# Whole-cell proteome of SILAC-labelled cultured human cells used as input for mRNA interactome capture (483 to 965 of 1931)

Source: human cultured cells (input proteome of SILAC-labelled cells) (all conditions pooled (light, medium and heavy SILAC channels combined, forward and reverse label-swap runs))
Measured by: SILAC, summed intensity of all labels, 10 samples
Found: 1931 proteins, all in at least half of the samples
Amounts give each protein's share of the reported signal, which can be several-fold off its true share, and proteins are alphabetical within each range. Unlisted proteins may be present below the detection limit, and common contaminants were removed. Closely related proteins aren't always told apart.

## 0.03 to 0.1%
Alpha-centractin (ACTR1A)
Activator of 90 kDa heat shock protein ATPase homolog 1 (AHSA1)
Adenine phosphoribosyltransferase (APRT)
ATPase family AAA domain-containing protein 3A (ATAD3A)
BolA-like protein 2 (BOLA2)
Multifunctional protein CAD (CAD)
F-actin-capping protein subunit beta (CAPZB)
Chromodomain-helicase-DNA-binding protein 4 (CHD4)
DAZ-associated protein 1 (DAZAP1)
Dolichyl-diphosphooligosaccharide--protein glycosyltransferase 48 kDa subunit (DDOST)
Protein DEK (DEK)
Eukaryotic translation initiation factor 2 subunit 3 (EIF2S3/EIF2S3B)
Endoplasmic reticulum resident protein 29 (ERP29)
Fatty acid-binding protein 5 (FABP5)
Fumarate hydratase, mitochondrial (FH)
Peptidyl-prolyl cis-trans isomerase FKBP3 (FKBP3)
Far upstream element-binding protein 3 (FUBP3)
Glutaredoxin-3 (GLRX3)
Guanine nucleotide-binding protein G(I)/G(S)/G(T) subunit beta-1 (GNB1)
General transcription factor II-I (GTF2I)
Histone H3.1 (H3C1)
Hexokinase-1 (HK1)
Putative heat shock protein HSP 90-beta 2 (HSP90AB2P)
Isocitrate dehydrogenase [NADP], mitochondrial (IDH2)
Kinesin-1 heavy chain (KIF5B)
Lon protease homolog, mitochondrial (LONP1)
Microtubule-associated protein 4 (MAP4)
Methionine--tRNA ligase, cytoplasmic (MARS1)
DNA replication licensing factor MCM2 (MCM2)
DNA replication licensing factor MCM3 (MCM3)
DNA replication licensing factor MCM6 (MCM6)
Myosin regulatory light chain 12A (MYL12A/MYL12B/MYL9)
Nuclear pore complex protein Nup93 (NUP93)
Obg-like ATPase 1 (OLA1)
Polyadenylate-binding protein 2 (PABPN1)
Peroxiredoxin-5, mitochondrial (PRDX5)
Ribose-phosphate pyrophosphokinase 1 (PRPS1)
Proteasome subunit alpha type-3 (PSMA3)
Proteasome subunit beta type-3 (PSMB3)
26S proteasome regulatory subunit 6A (PSMC3)
26S proteasome non-ATPase regulatory subunit 3 (PSMD3)
26S proteasome non-ATPase regulatory subunit 6 (PSMD6)
Proteasome activator complex subunit 3 (PSME3)
Large ribosomal subunit protein eL42 (RPL36A/RPL36AL)
Serine--tRNA ligase, cytoplasmic (SARS1)
Splicing factor 3A subunit 3 (SF3A3)
Mitochondrial 2-oxoglutarate/malate carrier protein (SLC25A11)
Small nuclear ribonucleoprotein G (SNRPG/SNRPGP15)
Signal recognition particle 14 kDa protein (SRP14)
Serrate RNA effector molecule homolog (SRRT)
Serine/arginine-rich splicing factor 9 (SRSF9)
Activated RNA polymerase II transcriptional coactivator p15 (SUB1)
Thymosin beta-10 (TMSB10)
Translin-associated protein X (TSNAX)

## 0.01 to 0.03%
ATP-binding cassette sub-family E member 1 (ABCE1)
ATP-binding cassette sub-family F member 1 (ABCF1)
Palmitoyl-protein thioesterase ABHD10, mitochondrial (ABHD10)
Acetyl-CoA acetyltransferase, cytosolic (ACAT2)
Apoptotic chromatin condensation inducer in the nucleus (ACIN1)
Cytosolic acyl coenzyme A thioester hydrolase (ACOT7)
Alpha-actinin-1 (ACTN1)
Actin-related protein 2 (ACTR2)
Actin-related protein 3 (ACTR3)
Double-stranded RNA-specific adenosine deaminase (ADAR)
Adenylosuccinate lyase (ADSL)
Adenylosuccinate synthetase isozyme 2 (ADSS2)
Acylglycerol kinase, mitochondrial (AGK)
Alkyldihydroxyacetonephosphate synthase, peroxisomal (AGPS)
Aminoacyl tRNA synthase complex-interacting multifunctional protein 1 (AIMP1)
Aminoacyl tRNA synthase complex-interacting multifunctional protein 2 (AIMP2)
Aldehyde dehydrogenase X, mitochondrial (ALDH1B1)
Alpha-aminoadipic semialdehyde dehydrogenase (ALDH7A1)
4-trimethylaminobutyraldehyde dehydrogenase (ALDH9A1)
Acidic leucine-rich nuclear phosphoprotein 32 family member B (ANP32B)
Acidic leucine-rich nuclear phosphoprotein 32 family member E (ANP32E)
Annexin A11 (ANXA11)
Annexin A7 (ANXA7)
AP-2 complex subunit beta (AP2B1)
Apoptosis inhibitor 5 (API5)
Coatomer subunit delta (ARCN1)
Actin-related protein 2/3 complex subunit 2 (ARPC2)
Actin-related protein 2/3 complex subunit 3 (ARPC3)
Actin-related protein 2/3 complex subunit 4 (ARPC4)
Sodium/potassium-transporting ATPase subunit beta-3 (ATP1B3)
ATP synthase F(1) complex subunit delta, mitochondrial (ATP5F1D)
ATPase inhibitor, mitochondrial (ATP5IF1)
ATP synthase F(0) complex subunit g, mitochondrial (ATP5MG)
ATP synthase peripheral stalk subunit d, mitochondrial (ATP5PD)
ATP synthase peripheral stalk subunit F6, mitochondrial (ATP5PF)
Mitochondrial dicarboxylate carrier (B4DLN1)
3'(2'),5'-bisphosphate nucleotidase 1 (BPNT1)
Ribosome biogenesis protein BRX1 homolog (BRIX1)
Basigin (BSG)
Calumenin (CALU)
Caprin-1 (CAPRIN1)
Cystathionine beta-synthase (CBS)
Chromobox protein homolog 5 (CBX5)
Cell cycle and apoptosis regulator protein 2 (CCAR2)
PAT complex subunit CCDC47 (CCDC47)
T-complex protein 1 subunit zeta-2 (CCT6B)
Hsp90 co-chaperone Cdc37 (CDC37)
Cell division control protein 42 homolog (CDC42)
Cell division cycle 5-like protein (CDC5L)
Cyclin-dependent kinase 1 (CDK1)
Protein CDV3 homolog (CDV3)
CUGBP Elav-like family member 1 (CELF1)
MICOS complex subunit MIC19 (CHCHD3)
Cysteine and histidine-rich domain-containing protein 1 (CHORDC1)
Chromatin target of PRMT1 protein (CHTOP)
Cold-inducible RNA-binding protein (CIRBP)
ATP-dependent Clp protease proteolytic subunit, mitochondrial (CLPP)
Clathrin light chain A (CLTA)
CCHC-type zinc finger nucleic acid binding protein (CNBP)
Coatomer subunit alpha (COPA)
Coatomer subunit beta (COPB1)
Coatomer subunit beta' (COPB2)
COP9 signalosome complex subunit 4 (COPS4)
Cytochrome c oxidase subunit 6B1 (COX6B1)
Cytochrome c oxidase subunit 7A2, mitochondrial (COX7A2)
Copine-3 (CPNE3)
Oxygen-dependent coproporphyrinogen-III oxidase, mitochondrial (CPOX)
Cleavage and polyadenylation specificity factor subunit 6 (CPSF6)
Cold shock domain-containing protein E1 (CSDE1)
Casein kinase II subunit alpha (CSNK2A1/CSNK2A3)
Casein kinase II subunit beta (CSNK2B)
Cystatin-B (CSTB)
Cleavage stimulation factor subunit 2 (CSTF2)
CTP synthase 1 (CTPS1)
Src substrate cortactin (CTTN)
Cytochrome b5 type B (CYB5B)
Cytochrome c1, heme protein, mitochondrial (CYC1)
Aspartate--tRNA ligase, mitochondrial (DARS2)
Acyl-CoA-binding protein (DBI)
Drebrin (DBN1)
Dynactin subunit 2 (DCTN2)
dCTP pyrophosphatase 1 (DCTPP1)
Probable ATP-dependent RNA helicase DDX27 (DDX27)
ATP-dependent RNA helicase DDX39A (DDX39A)
Probable ATP-dependent RNA helicase DDX46 (DDX46)
Probable ATP-dependent RNA helicase DDX6 (DDX6)
DNA fragmentation factor subunit alpha (DFFA)
Exosome complex exonuclease RRP44 (DIS3)
H/ACA ribonucleoprotein complex subunit DKC1 (DKC1)
Dihydrolipoyllysine-residue acetyltransferase component of pyruvate dehydrogenase complex, mitochondrial (DLAT)
Dihydrolipoyllysine-residue succinyltransferase component of 2-oxoglutarate dehydrogenase complex, mitochondrial (DLST)
DnaJ homolog subfamily A member 1 (DNAJA1)
DnaJ homolog subfamily C member 7 (DNAJC7)
DnaJ homolog subfamily C member 8 (DNAJC8)
Dynamin-2 (DNM2)
Destrin (DSTN)
Deoxyuridine 5'-triphosphate nucleotidohydrolase, mitochondrial (DUT)
Dynein light chain 1, cytoplasmic (DYNLL1)
Delta(3,5)-Delta(2,4)-dienoyl-CoA isomerase, mitochondrial (ECH1)
Enoyl-CoA delta isomerase 1, mitochondrial (ECI1)
Elongation factor 1-alpha 2 (EEF1A2)
Eukaryotic translation elongation factor 1 epsilon-1 (EEF1E1)
Eukaryotic translation initiation factor 1A, X-chromosomal (EIF1AX/EIF1AY)
Eukaryotic translation initiation factor 2 subunit 1 (EIF2S1)
Eukaryotic translation initiation factor 2 subunit 2 (EIF2S2)
Eukaryotic translation initiation factor 3 subunit D (EIF3D)
Eukaryotic translation initiation factor 3 subunit E (EIF3E)
Eukaryotic translation initiation factor 3 subunit G (EIF3G)
Eukaryotic translation initiation factor 3 subunit H (EIF3H)
Eukaryotic translation initiation factor 3 subunit K (EIF3K)
Eukaryotic translation initiation factor 3 subunit M (EIF3M)
Eukaryotic translation initiation factor 4B (EIF4B)
Eukaryotic translation initiation factor 4 gamma 2 (EIF4G2)
Eukaryotic translation initiation factor 5 (EIF5)
Eukaryotic translation initiation factor 5B (EIF5B)
Eukaryotic translation initiation factor 6 (EIF6)
Zinc phosphodiesterase ELAC protein 2 (ELAC2)
Elongin-B (ELOB)
Elongin-C (ELOC)
Emerin (EMD)
Band 4.1-like protein 2 (EPB41L2)
Erlin-2 (ERLIN2)
Endoplasmic reticulum resident protein 44 (ERP44)
Eukaryotic peptide chain release factor subunit 1 (ETF1)
RNA-binding protein EWS (EWSR1)
Protein FAM50A (FAM50A)
Phenylalanine--tRNA ligase alpha subunit (FARSA)
Phenylalanine--tRNA ligase beta subunit (FARSB)
Ubiquitin-like FUBI-ribosomal protein eS30 fusion protein (FAU)
Farnesyl pyrophosphate synthase (FDPS)
Flap endonuclease 1 (FEN1)
Four and a half LIM domains protein 1 (FHL1)
Peptidyl-prolyl cis-trans isomerase FKBP1A (FKBP1A)
Fascin (FSCN1)
pre-rRNA 2'-O-ribose RNA methyltransferase FTSJ3 (FTSJ3)
Ras GTPase-activating protein-binding protein 2 (G3BP2)
Glucose-6-phosphate 1-dehydrogenase (G6PD)
Glutamine amidotransferase-like class 1 domain-containing protein 3, mitochondrial (GATD3)
Rab GDP dissociation inhibitor alpha (GDI1)
Glyoxalase domain-containing protein 4 (GLOD4)
GMP synthase [glutamine-hydrolyzing] (GMPS)
Guanine nucleotide-binding protein-like 3 (GNL3)
Aspartate aminotransferase, cytoplasmic (GOT1)
Glyoxylate reductase/hydroxypyruvate reductase (GRHPR)
GrpE protein homolog 1, mitochondrial (GRPEL1)
G-rich sequence factor 1 (GRSF1)
Eukaryotic peptide chain release factor GTP-binding subunit ERF3A (GSPT1)
Glutathione S-transferase Mu 3 (GSTM3)
Glutathione S-transferase omega-1 (GSTO1)
GTP-binding protein 4 (GTPBP4)
Histone H1.3 (H1-3)
Histone H2A type 2-B (H2AC21)
Very-long-chain (3R)-3-hydroxyacyl-CoA dehydratase 3 (HACD3)
Histidine--tRNA ligase, cytoplasmic (HARS1)
Host cell factor 1 (HCFC1)
Histone deacetylase 1 (HDAC1)
Hepatoma-derived growth factor (HDGF)
Vigilin (HDLBP)
Adenosine 5'-monophosphoramidase HINT2 (HINT2)
High mobility group protein B3 (HMGB3)
Non-histone chromosomal protein HMG-14 (HMGN1)
Non-histone chromosomal protein HMG-17 (HMGN2)
Heterogeneous nuclear ribonucleoprotein H2 (HNRNPH2)
Heterogeneous nuclear ribonucleoprotein U-like protein 1 (HNRNPUL1)
Heterogeneous nuclear ribonucleoprotein U-like protein 2 (HNRNPUL2)
Heterochromatin protein 1-binding protein 3 (HP1BP3)
Very-long-chain 3-oxoacyl-CoA reductase (HSD17B12)
Putative heat shock protein HSP 90-beta 4 (HSP90AB4P)
Heat shock protein beta-1 (HSPB1)
Isoleucine--tRNA ligase, mitochondrial (IARS2)
Isocitrate dehydrogenase [NADP] cytoplasmic (IDH1)
Isocitrate dehydrogenase [NAD] subunit beta, mitochondrial (IDH3B)
Insulin-like growth factor 2 mRNA-binding protein 3 (IGF2BP3)
Importin-4 (IPO4)
Importin-7 (IPO7)
Lysine--tRNA ligase (KARS1)
BTB/POZ domain-containing protein KCTD12 (KCTD12)
Importin subunit alpha-7 (KPNA6/KPNA5)
Kinectin (KTN1)
Delta(14)-sterol reductase LBR (LBR)
Mitochondrial proton/calcium exchanger protein (LETM1)
Protein ERGIC-53 (LMAN1)
Vesicular integral-membrane protein VIP36 (LMAN2)
U6 snRNA-associated Sm-like protein LSm2 (LSM2)
U6 snRNA-associated Sm-like protein LSm8 (LSM8)
Luc7-like protein 3 (LUC7L3)
Core histone macro-H2A.2 (MACROH2A2)
Protein mago nashi homolog 2 (MAGOHB)
Mesencephalic astrocyte-derived neurotrophic factor (MANF)
Myristoylated alanine-rich C-kinase substrate (MARCKS)
MARCKS-related protein (MARCKSL1)
S-adenosylmethionine synthase isoform type-2 (MAT2A)
DNA replication licensing factor MCM5 (MCM5)
DNA replication licensing factor MCM7 (MCM7)
Malignant T-cell-amplified sequence 1 (MCTS1/MCTS2)
Proliferation marker protein Ki-67 (MKI67)
mRNA turnover protein 4 homolog (MRTO4)
S-methyl-5'-thioadenosine phosphorylase (MTAP)
Mitochondrial carrier homolog 2 (MTCH2)
Monofunctional C1-tetrahydrofolate synthase, mitochondrial (MTHFD1L)
Bifunctional methylenetetrahydrofolate dehydrogenase/cyclohydrolase, mitochondrial (MTHFD2)
Myotrophin (MTPN)
Exosome RNA helicase MTR4 (MTREX)
Metaxin-2 (MTX2)
Myeloid-derived growth factor (MYDGF)
N-alpha-acetyltransferase 10 (NAA10)
N-alpha-acetyltransferase 15, NatA auxiliary subunit (NAA15)
N-acetylneuraminate-9-phosphate synthase (NANS)
Nucleosome assembly protein 1-like 4 (NAP1L4)
Asparagine--tRNA ligase, cytoplasmic (NARS1)
RNA cytidine acetyltransferase (NAT10)
NAD(P)H-hydrate epimerase (NAXE)
Acyl carrier protein, mitochondrial (NDUFAB1)
NADH-ubiquinone oxidoreductase 75 kDa subunit, mitochondrial (NDUFS1)
NADH dehydrogenase [ubiquinone] iron-sulfur protein 2, mitochondrial (NDUFS2)
NADH dehydrogenase [ubiquinone] iron-sulfur protein 3, mitochondrial (NDUFS3)
Neurofilament medium polypeptide (NEFM)
NAD(P) transhydrogenase, mitochondrial (NNT)
Nucleolar complex protein 2 homolog (NOC2L)
Nucleolar complex protein 3 homolog (NOC3L)
Nucleoplasmin-3 (NPM3)
Vesicle-fusing ATPase (NSF)
RNA cytosine C(5)-methyltransferase NSUN2 (NSUN2)
Nuclear ubiquitous casein and cyclin-dependent kinase substrate 1 (NUCKS1)
Cleavage and polyadenylation specificity factor subunit 5 (NUDT21)
ADP-sugar pyrophosphatase (NUDT5)
Nuclear mitotic apparatus protein 1 (NUMA1)
Nuclear transport factor 2 (NUTF2)
Ubiquitin thioesterase OTUB1 (OTUB1)
Polyadenylate-binding protein 4 (PABPC4)
Protein RRP5 homolog (PDCD11)
Programmed cell death protein 5 (PDCD5)
PDZ and LIM domain protein 1 (PDLIM1)
Pescadillo homolog (PES1)
Prefoldin subunit 2 (PFDN2)
ATP-dependent 6-phosphofructokinase, platelet type (PFKP)
Profilin (PFN2)
Serine/threonine-protein phosphatase PGAM5, mitochondrial (PGAM5)
6-phosphogluconolactonase (PGLS)
Phosphoglucomutase-1 (PGM1)
PHD finger protein 6 (PHF6)
Peptidyl-prolyl cis-trans isomerase NIMA-interacting 4 (PIN4)
Phosphatidylinositol transfer protein beta isoform (PITPNB)
Presequence protease, mitochondrial (PITRM1)
Pleiotropic regulator 1 (PLRG1)
Mitochondrial-processing peptidase subunit alpha (PMPCA)
Pinin (PNN)
Polyribonucleotide nucleotidyltransferase 1, mitochondrial (PNPT1)
Inorganic pyrophosphatase 2, mitochondrial (PPA2)
Peptidyl-prolyl cis-trans isomerase F, mitochondrial (PPIF)
Peptidyl-prolyl cis-trans isomerase-like 1 (PPIL1)
Protein phosphatase 1G (PPM1G)
Serine/threonine-protein phosphatase 2A catalytic subunit alpha isoform (PPP2CA/PPP2CB)
Peroxiredoxin-4 (PRDX4)
cAMP-dependent protein kinase type II-alpha regulatory subunit (PRKAR2A)
Protein arginine N-methyltransferase 5 (PRMT5)
Pre-mRNA-processing factor 40 homolog A (PRPF40A)
PC4 and SFRS1-interacting protein (PSIP1)
Proteasome subunit alpha type-4 (PSMA4)
Proteasome subunit beta type-2 (PSMB2)
Proteasome subunit beta type-4 (PSMB4)
Proteasome subunit beta type-6 (PSMB6)
Proteasome subunit beta type-7 (PSMB7)
26S proteasome regulatory subunit 4 (PSMC1)
26S proteasome non-ATPase regulatory subunit 12 (PSMD12)
26S proteasome non-ATPase regulatory subunit 13 (PSMD13)
26S proteasome non-ATPase regulatory subunit 14 (PSMD14)
26S proteasome non-ATPase regulatory subunit 4 (PSMD4)
26S proteasome non-ATPase regulatory subunit 7 (PSMD7)
Proteasome activator complex subunit 1 (PSME1)
Paraspeckle component 1 (PSPC1)
Glutamine--tRNA ligase (QARS1)
Ras-related protein Rab-10 (RAB10)
Ras-related protein Rab-11B (RAB11B/RAB11A)
Ras-related protein Rab-1B (RAB1B)
Ras-related protein Rab-2A (RAB2A)
Ras-related protein Rab-5C (RAB5C)
Ras-related protein Rab-6A (RAB6A/RAB6B)
Ras-related protein Rab-7a (RAB7A)
Ras-related C3 botulinum toxin substrate 1 (RAC1/RAC2)
UV excision repair protein RAD23 homolog B (RAD23B)
mRNA export factor RAE1 (RAE1)
RNA-binding protein Raly (RALY)
E3 SUMO-protein ligase RanBP2 (RANBP2)
Ran GTPase-activating protein 1 (RANGAP1)
Ras-related protein Rap-1b (RAP1B/RAP1A/RAP1BL)
Histone-binding protein RBBP7 (RBBP7)
Splicing factor 45 (RBM17)
RNA-binding protein 28 (RBM28)
RNA-binding protein 3 (RBM3)
RNA-binding protein 8A (RBM8A)
Reticulocalbin-1 (RCN1)
Reticulocalbin-2 (RCN2)
Radixin (RDX)
Ribonuclease inhibitor (RNH1)
Aminopeptidase B (RNPEP)
RNA-binding protein with serine-rich domain 1 (RNPS1)
RNA-binding protein RO60 (RO60)
Replication protein A 70 kDa DNA-binding subunit (RPA1)
Replication protein A 32 kDa subunit (RPA2)
Replication protein A 14 kDa subunit (RPA3)
Large ribosomal subunit protein eL33 (RPL35A)
Large ribosomal subunit protein eL38 (RPL38)
Small ribosomal subunit protein uS14 (RPS29)
RRP12-like protein (RRP12)
Ribosomal RNA processing protein 1 homolog B (RRP1B)
RNA transcription, translation and transport factor protein (RTRAF)
Protein S100-A11 (S100A11)
SUMO-activating enzyme subunit 1 (SAE1)
Histone deacetylase complex subunit SAP18 (SAP18)
Sec1 family domain-containing protein 1 (SCFD1)
Sterol carrier protein 2 (SCP2)
Succinate dehydrogenase [ubiquinone] iron-sulfur subunit, mitochondrial (SDHB)
Protein SEC13 homolog (SEC13)
Vesicle-trafficking protein SEC22b (SEC22B)
Septin-11 (SEPTIN11)
Septin-2 (SEPTIN2)
Septin-7 (SEPTIN7)
Splicing factor 3A subunit 2 (SF3A2)
Splicing factor 3B subunit 6 (SF3B6)
Small glutamine-rich tetratricopeptide repeat-containing protein alpha (SGTA)
Monocarboxylate transporter 1 (SLC16A1)
Neutral amino acid transporter B(0) (SLC1A5)
Electrogenic aspartate/glutamate antiporter SLC25A13, mitochondrial (SLC25A13)
Mitochondrial adenyl nucleotide antiporter SLC25A24 (SLC25A24)
SRA stem-loop-interacting RNA-binding protein, mitochondrial (SLIRP)
SWI/SNF-related matrix-associated actin-dependent regulator of chromatin subfamily A member 5 (SMARCA5)
Structural maintenance of chromosomes protein 1A (SMC1A)
Structural maintenance of chromosomes protein 2 (SMC2)
Structural maintenance of chromosomes protein 3 (SMC3)
Structural maintenance of chromosomes protein 4 (SMC4)
WD40 repeat-containing protein SMU1 (SMU1)
U5 small nuclear ribonucleoprotein 40 kDa protein (SNRNP40)
U1 small nuclear ribonucleoprotein A (SNRPA)
U2 small nuclear ribonucleoprotein A' (SNRPA1)
U2 small nuclear ribonucleoprotein B'' (SNRPB2)
U1 small nuclear ribonucleoprotein C (SNRPC)
Small nuclear ribonucleoprotein E (SNRPE)
Sorting nexin-2 (SNX2)
Superoxide dismutase [Mn], mitochondrial (SOD2)
Sorcin (SRI)
Spermidine synthase (SRM)
Signal recognition particle subunit SRP54 (SRP54)
Signal recognition particle subunit SRP68 (SRP68)
Signal recognition particle subunit SRP72 (SRP72)
Signal recognition particle 9 kDa protein (SRP9)
Serine/arginine repetitive matrix protein 1 (SRRM1)
Serine/arginine-rich splicing factor 10 (SRSF10)
Serine/arginine-rich splicing factor 11 (SRSF11)
Serine/arginine-rich splicing factor 5 (SRSF5)
Translocon-associated protein subunit delta (SSR4)
Stathmin-2 (STMN2)
Dolichyl-diphosphooligosaccharide--protein glycosyltransferase subunit STT3A (STT3A)
Succinate--CoA ligase [ADP-forming] subunit beta, mitochondrial (SUCLA2)
Succinate--CoA ligase [ADP/GDP-forming] subunit alpha, mitochondrial (SUCLG1)
Succinate--CoA ligase [GDP-forming] subunit beta, mitochondrial (SUCLG2)
TATA-binding protein-associated factor 2N (TAF15)
Transcription factor A, mitochondrial (TFAM)
Protein TFG (TFG)
Transferrin receptor protein 1 (TFRC)
Mitochondrial import inner membrane translocase subunit Tim13 (TIMM13)
Mitochondrial import inner membrane translocase subunit TIM44 (TIMM44)
Transmembrane emp24 domain-containing protein 10 (TMED10)
Transmembrane emp24 domain-containing protein 2 (TMED2)
Transmembrane emp24 domain-containing protein 9 (TMED9)
Thioredoxin-related transmembrane protein 1 (TMX1)
Transportin-1 (TNPO1)
Mitochondrial import receptor subunit TOM22 homolog (TOMM22)
Mitochondrial import receptor subunit TOM40 homolog (TOMM40)
Mitochondrial import receptor subunit TOM70 (TOMM70)
Transformer-2 protein homolog alpha (TRA2A)
tRNA methyltransferase 10 homolog C (TRMT10C)
Translin (TSN)
Tubulin--tyrosine ligase-like protein 12 (TTLL12)
Tubulin alpha-1A chain (TUBA1A/TUBA3D/TUBA3C/…)
Tubulin alpha-1C chain (TUBA1C)
Tubulin beta-8 chain (TUBB8)
Thioredoxin domain-containing protein 17 (TXNDC17)
Thioredoxin domain-containing protein 5 (TXNDC5)
U2 snRNP-associated SURP motif-containing protein (U2SURP)
SUMO-activating enzyme subunit 2 (UBA2)
Ubiquitin-associated protein 2-like (UBAP2L)
Ubiquitin-conjugating enzyme E2 D2 (UBE2D2/UBE2D3)
SUMO-conjugating enzyme UBC9 (UBE2I)
Ubiquitin-conjugating enzyme E2 L3 (UBE2L3)
NEDD8-conjugating enzyme Ubc12 (UBE2M)
Ubiquitin-conjugating enzyme E2 N (UBE2N/UBE2NL)
Ubiquitin-conjugating enzyme E2 variant 2 (UBE2V2)
Ubiquilin-1 (UBQLN1)
Nucleolar transcription factor 1 (UBTF)
Ubiquitin carboxyl-terminal hydrolase isozyme L3 (UCHL3)
Regulator of nonsense transcripts 1 (UPF1)
Cytochrome b-c1 complex subunit Rieske, mitochondrial (UQCRFS1/UQCRFS1P1)
General vesicular transport factor p115 (USO1)
Ubiquitin carboxyl-terminal hydrolase 14 (USP14)
Ubiquitin carboxyl-terminal hydrolase 39 (USP39)
Valine--tRNA ligase (VARS1)
Synaptic vesicle membrane protein VAT-1 homolog (VAT1)
Vacuolar protein sorting-associated protein 35 (VPS35)
Ribosome biogenesis protein WDR12 (WDR12)
YTH domain-containing family protein 2 (YTHDF2)
DBIRD complex subunit ZNF326 (ZNF326)

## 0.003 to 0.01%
A-kinase anchor protein 12 (AKAP12)
Aldo-keto reductase family 1 member A1 (AKR1A1)
Pre-mRNA-splicing factor SPF27 (BCAS2)
Chloride intracellular channel protein 4 (CLIC4)
L-xylulose reductase (DCXR)
Probable rRNA-processing protein EBP2 (EBNA1BP2)
Eukaryotic translation initiation factor 1 (EIF1/EIF1B)
DUF3456 domain-containing protein (F8W031)
Histone acetyltransferase type B catalytic subunit (HAT1)
Jupiter microtubule associated homolog 1 (JPT1)
Ragulator complex protein LAMTOR1 (LAMTOR1)
Mediator of DNA damage checkpoint protein 1 (MDC1)
N-alpha-acetyltransferase 50 (NAA50)
Ubiquitin-like protein NEDD8 (NEDD8)
Glycylpeptide N-tetradecanoyltransferase 1 (NMT1)
Platelet-activating factor acetylhydrolase IB subunit alpha2 (PAFAH1B2)
28 kDa heat- and acid-stable phosphoprotein (PDAP1)
RNA-binding protein 25 (RBM25)
RNA-binding protein 4 (RBM4)
Protein transport protein Sec61 subunit beta (SEC61B)
Signal recognition particle receptor subunit beta (SRPRB)
Transcription elongation factor A protein 1 (TCEA1)
Tumor protein D54 (TPD52L2)
Ubiquitin carboxyl-terminal hydrolase 5 (USP5)
WD repeat-containing protein 1 (WDR1)
5'-3' exoribonuclease 2 (XRN2)
BUB3-interacting and GLEBS motif-containing protein ZNF207 (ZNF207)